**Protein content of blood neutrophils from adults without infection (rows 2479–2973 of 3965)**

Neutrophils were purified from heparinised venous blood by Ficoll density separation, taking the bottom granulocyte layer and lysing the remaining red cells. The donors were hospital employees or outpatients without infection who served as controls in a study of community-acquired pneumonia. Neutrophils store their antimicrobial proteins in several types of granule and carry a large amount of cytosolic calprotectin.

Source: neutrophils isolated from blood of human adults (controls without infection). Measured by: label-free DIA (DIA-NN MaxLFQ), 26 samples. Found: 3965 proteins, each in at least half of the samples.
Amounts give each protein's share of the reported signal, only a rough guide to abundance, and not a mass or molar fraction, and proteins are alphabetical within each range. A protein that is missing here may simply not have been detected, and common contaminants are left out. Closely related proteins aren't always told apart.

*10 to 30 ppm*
- AAMDC
- ABCE1
- ABHD10
- ABHD5
- ACAD8
- ACAD9
- ACADS
- ACBD3
- ACOT1
- ACOT9
- ACSL5
- ACSS1
- ACSS2
- AFG3L2
- AGK
- AHSG
- AHSP
- AKT1
- ALG5
- AMDHD2
- ANKRD13D
- ANTXR2
- AOAH
- APOA2
- APOD
- APOH
- APP
- ARB2A
- ARFGAP2
- ARHGAP26
- ARHGEF7
- ARMC10
- ARMC8
- ARPC1A
- ARRB1
- ASMTL
- ATAD3A
- ATP11A
- ATP13A1
- ATP5PF
- ATXN2L
- AVL9
- B3GNT8
- B4GALT1
- BCL10
- BLOC1S3
- BMX
- BRD3
- BTK
- BUD31
- C16orf54
- CALU
- CANT1
- CAPN2
- CAPN7
- CARD8
- CARM1
- CCDC6
- CCDC9
- CCM2
- CCZ1B/CCZ1
- CD46
- CD82
- CDC73
- CDIPT
- CDK11B
- CDK5
- CDKN2AIP
- CEACAM3
- CEBPE
- CEMIP2
- CEP170
- CHERP
- CHKB
- CHRAC1
- CHTOP
- CHUK
- CIAPIN1
- CLCN7
- CLNS1A
- CMAS
- CNOT3
- CORO2A
- COX7A2L
- CPOX
- CPSF3
- CRYBG1
- CRYL1
- CRYZL1
- CSDE1
- CSF3R
- CSTF3
- CTPS2
- CUL4B
- CXCL2
- CYB5R4
- CYRIA
- DCTN5
- DCTN6
- DCTPP1
- DDX23
- DDX41
- DENND4B
- DIABLO
- DLGAP4
- DNAJC7
- DPP9
- DPY30
- DUSP3
- DYNLL2
- EFL1
- EHBP1L1
- EIF2B3
- EIF3M
- EIF5B
- EIPR1
- ELMOD2
- EML3
- ENDOD1
- ERGIC1
- ETFDH
- EXOC1
- EXOC6
- EXOC8
- EXOSC6
- FAF1
- FDXR
- FHIT
- FLYWCH2
- FPGT
- FRG1
- GALC
- GALE
- GBF1
- GBP1
- GBP2
- GFOD1
- GFPT1
- GGA1
- GIT1
- GLG1
- GLRX5
- GOLGB1
- GPAT3
- GRPEL1
- GSK3A
- GSK3B
- GSKIP
- GSPT1/GSPT2
- GUK1
- GYPC
- HDAC1
- HDAC6
- HDLBP
- HSPB1
- HTRA2
- IFIT2
- IGSF6
- IK
- IL17RA
- INHBA
- INPPL1
- IPO9
- IRF9
- IRGQ
- ITM2B
- ITPK1
- IVNS1ABP
- KCNF1
- KIF13A
- KIF1B
- KIF1C/KIF1B
- KIF2A
- KNG1
- KPNA4
- LCLAT1
- LIG3
- LIPE
- LNPEP
- LRBA
- LRMDA
- LRP10
- LRPAP1
- LRSAM1
- LSM2
- LUC7L3
- LY75
- LYPLAL1
- LYST
- MACROH2A2
- MAN2C1
- MAP2K4
- MAP3K3
- MAPK9
- MAPRE2
- MARK3
- MBP
- MCMBP
- MED12
- METAP1
- METTL9
- MFSD1
- MGAT1
- MIA2
- MIA3
- MICU1
- MIX23
- MKI67
- MLKL
- MOB2
- MON2
- MPI
- MRE11
- MRPL12
- MSL3
- NAT1
- NCEH1
- NCF1C/NCF1
- NCLN
- NDE1
- NDRG1
- NDUFA6
- NDUFB8
- NDUFS2
- NELFB
- NFE2
- NFKB2
- NFYB
- NHLRC2
- NHP2
- NIF3L1
- NIPSNAP1
- NMT1
- NOX1
- NPEPL1
- NR3C1
- NRDC
- NSDHL
- NSUN2
- NUBP2
- NUDT2
- NUDT4
- NUP153
- NUP214
- NUP35
- NUP58
- NUP62
- NUP85
- OGFRL1
- OSBPL2
- OTULIN
- OVCA2
- OXCT1
- PABPC4
- PAF1
- PAIP1
- PANK4
- PARP12
- PARVB
- PBRM1
- PCBD2
- PCTP
- PCYT2
- PDE12
- PDE4D
- PDPK1
- PDS5A
- PDXP
- PDZD8
- PEA15
- PFKM
- PGK2
- PGM3
- PHC2
- PHF5A
- PHYKPL
- PIGS
- PIGT
- PIK3R4
- PITPNM1
- PLAA
- PLBD2
- PMVK
- POLR2D
- PPFIA1
- PPIF
- PPIG
- PPIL1
- PPIL3
- PPM1G
- PPME1
- PPP1R2
- PPP1R21
- PPP2R1B
- PPP2R5C/PPP2R5D
- PPP3R1
- PPP6R3
- PQBP1
- PRKRA
- PRPF31
- PRPF38A
- PRRC2C
- PSAT1
- PSMB5
- PSME3
- PTER
- PTP4A2/PTP4A1
- PTPN1
- PTPN22
- PTPN9
- PXK
- PYM1
- QNG1
- RAB19
- RAB29
- RAB33A
- RAB37
- RABEP1
- RABGGTA
- RABL3
- RALGAPA2
- RALGAPB
- RANBP3
- RAPGEF6
- RASA1
- RASA2
- RAVER1
- RBM22
- RBM42
- RBMXL1
- RBX1
- RDH14
- RGPD2/RANBP2
- RGPD8/RANBP2
- RIDA
- RMC1
- RNASEH2B
- RNASEL
- RNF126
- RNF13
- RNF2
- RNF213
- RNF31
- ROCK2
- RPL18A
- RPS4Y1/RPS4X
- RPS6KA5
- RSL1D1
- RTF1
- S100A10
- SART1
- SCAF4
- SCAMP3
- SCARB2
- SCPEP1
- SCYL2
- SEC23IP
- SEC24D
- SEC61A1
- SERPINB9
- SF3B5
- SH2D3C
- SH3BGRL2
- SHMT2
- SIGLEC14
- SIRT5
- SKIC2
- SKIC8
- SLC25A10
- SLC3A2
- SLC4A1AP
- SMARCA2
- SMDT1
- SNF8
- SNRPB2
- SNTB2
- SNX17
- SON
- SOS1/SOS2
- SOS2
- SP110
- SPART
- SPG21
- SQSTM1
- SRP54
- SRPK1
- SRPK2
- SRPRA
- SRRM1
- SRSF4
- SRXN1
- SSH3
- STAG1
- STEAP3
- STK38L
- STRN3
- SUPT5H
- SUPT6H
- SYNE3
- SYNJ1
- TACC1
- TAP2
- TARM1
- TBC1D22A
- TBC1D24
- TBC1D2B
- TBC1D9B
- TERF2IP
- TGFBRAP1
- TGOLN2
- THUMPD1
- TIMM13
- TIMM9
- TIMP1
- TLR8
- TMED7
- TMEM11
- TMUB2
- TNFAIP6
- TNIP1
- TOMM34
- TOR1B
- TOR2A
- TPD52
- TPMT
- TRABD
- TRAF3IP3
- TRAPPC11
- TRAPPC12
- TRAPPC8
- TREM1
- TRIM38
- TRIP12
- TRIR
- TSC22D3
- TTN
- TUBB1
- TUBGCP2
- TUBGCP3
- UBAC1
- UBAP1
- UBE2G1
- UBE3C
- UBE4A
- UBL3
- UBL4A
- UMPS
- UNC119
- USP24
- USP25
- USP39
- USP4
- USP8
- UVRAG
- VIPAS39
- VKORC1L1
- VPS13A
- VPS26C
- VPS37C
- VPS52
- VPS53
- VPS8
- VRK3
- WASH6P
- WDFY4
- WDR5
- WDR91
- WIPI1
- XRCC4
- YIPF5
- YTHDF3
- ZC3H11A
- ZC3H15
- ZC3H18
- ZDHHC18
- ZNF185
- ZW10

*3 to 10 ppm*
- ADO
- AIDA
- CD36
- DUT
- GOLGA2
- INPP4A
- LANCL2
- LARP1
- Mgu
- NFKBIA
- PLEKHF2
- RINL
- TATDN1
- UBE3A
- XPO6
- YLPM1
- ZBED1
- ZFYVE16